**Pseudomonas putida Pyrroloquinoline-quinone synthase (pqqC)**

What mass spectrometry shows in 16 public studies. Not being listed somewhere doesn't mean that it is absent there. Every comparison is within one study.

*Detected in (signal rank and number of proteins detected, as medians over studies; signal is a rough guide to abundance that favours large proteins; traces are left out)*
  cultured cells; #960 of 2000 (16 studies, middle half 840 to 1100)

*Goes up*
  fleQ deletion vs parent strain — engineered Pseudomonas putida KT2440 strain 2162 cells — 2.1× (n=4)
  glucose with acetate vs glucose alone — Pseudomonas putida KT2440 wild-type strain cultures — 1.7× (n=3)
  1 g/L isoprenol vs glucose — Pseudomonas putida KT2440 wild-type cells carrying plasmid pTE518 — 2× (n=2)
  2 g/L isoprenol vs glucose — Pseudomonas putida KT2440 wild-type cells carrying plasmid pTE518 — 2.6× (n=2)
  1 g/L isoprenol vs no isoprenol — Pseudomonas putida KT2440 carrying an empty vector — 4.9× (n=4)
  24 h vs 8 h in deepwell plates — Pseudomonas putida KT2440 engineered strain 2595 — 1.8× (n=3)
  48 h vs 8 h in deepwell plates — Pseudomonas putida KT2440 engineered strain 2595 — 2× (n=3)

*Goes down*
  isoprenol vs no isoprenol — Pseudomonas putida KT2440 strain HGL0496 cultured in M9 glucose medium — 5.2× (n=3)
  isoprenol vs no isoprenol — Pseudomonas putida KT2440 strain HGL0500 cultured in M9 glucose medium — 11× (n=3)
  isoprenol vs no isoprenol — Pseudomonas putida KT2440 strain HGL0638 cultured in M9 glucose medium — 4× (n=3)
  isoprenol vs no isoprenol — Pseudomonas putida KT2440 strain HGL0640 cultured in M9 glucose medium — 1.8× (n=3)
  CRISPRi of PP_0812, PP_0815 vs control strain — Pseudomonas putida KT2440 isoprenol-producing CRISPRi strains — 4× (n=3)
  CRISPRi of PP_0812, PP_1769 vs control strain — Pseudomonas putida KT2440 isoprenol-producing CRISPRi strains — 3.6× (n=3)
  CRISPRi of PP_0812, PP_4189 vs control strain — Pseudomonas putida KT2440 isoprenol-producing CRISPRi strains — 5.8× (n=3)
  CRISPRi of PP_0813, PP_0814, PP_1769 vs control strain — Pseudomonas putida KT2440 isoprenol-producing CRISPRi strains — 7.1× (n=3)
  CRISPRi of PP_0813, PP_0814 vs control strain — Pseudomonas putida KT2440 isoprenol-producing CRISPRi strains — 4× (n=3)
  CRISPRi PP_0368/PP_0812/PP_1769 array vs control strain — Pseudomonas putida KT2440 cultures carrying CRISPRi gRNA arrays — 2.5× (n=3)
  CRISPRi PP_0368+PP_0437 vs control strain — Pseudomonas putida KT2440 CRISPRi strains engineered for isoprenol production — 3.4× (n=3)
  CRISPRi PP_0368+PP_0528+PP_0812 vs control strain — Pseudomonas putida KT2440 CRISPRi strains engineered for isoprenol production — 2.4× (n=3)
  CRISPRi PP_0368+PP_0751+PP_0812+PP_0815 vs control strain — Pseudomonas putida KT2440 CRISPRi strains engineered for isoprenol production — 4.5× (n=3)
  CRISPRi PP_0368+PP_0751+PP_0812 vs control strain — Pseudomonas putida KT2440 CRISPRi strains engineered for isoprenol production — 4.5× (n=3); this study has 21 more such comparisons
  CRISPRi array targeting PP_0368, PP_0528, PP_0751, PP_0815 vs control strain — Pseudomonas putida KT2440 engineered strains for isoprenol production — 1.9× (n=3)

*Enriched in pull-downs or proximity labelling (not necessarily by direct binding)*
  PQQ2 probe vs native PQQ — Pseudomonas putida KT2440 cells labeled in situ and enriched on streptavidin — 2.1× (n=4)